# Glycylpeptide N-tetradecanoyltransferase (NMT1), Gallus gallus [A0A1L1RKT0]

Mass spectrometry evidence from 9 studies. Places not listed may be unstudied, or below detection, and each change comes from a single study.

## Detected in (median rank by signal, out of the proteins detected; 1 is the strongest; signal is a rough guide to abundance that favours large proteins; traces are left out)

• bursa of Fabricius (Gallus gallus with Reticuloendotheliosis virus); #720 of 5600 (1 study)
• midbrain; #890 of 5800 (1 study)
• embryonic fibroblasts; #620 of 2300 (1 study)
• DT40 cells; #960 of 5100 (2 studies, 890 to 1000)
• chondrogenic micromass culture; #1100 of 5900 (1 study)
• liver; #2100 of 5300 (1 study)
• brain; #2700 of 6300 (1 study)

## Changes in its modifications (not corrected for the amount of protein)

• S46 phosphorylation (A0A1L1RKT0): diapause (cold storage at 16 °C for about a week) vs fresh, in chicken embryos (blastoderm): 1.4× lower (n=3)
• S46 phosphorylation (A0A1L1RKT0): 4 h incubation at 37.8 °C vs diapause, in chicken embryos (blastoderm): 1.4× higher (n=3)